Title: LPS 20:1

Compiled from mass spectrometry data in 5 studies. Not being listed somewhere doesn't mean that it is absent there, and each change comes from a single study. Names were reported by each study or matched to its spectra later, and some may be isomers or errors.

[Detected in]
- frontal cortex (Homo sapiens); 1 study
- small intestine (Mus musculus); 1 study
- epididymal adipose tissue (Mus musculus); 1 study
- cerebral cortex (Mus musculus); 1 study
- skeletal muscle (Mus musculus); 1 study

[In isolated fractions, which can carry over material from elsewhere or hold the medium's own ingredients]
- corpus luteum, lipid droplets (Bos taurus); 1 study
- frontal cortex, extracellular vesicles (Homo sapiens); 1 study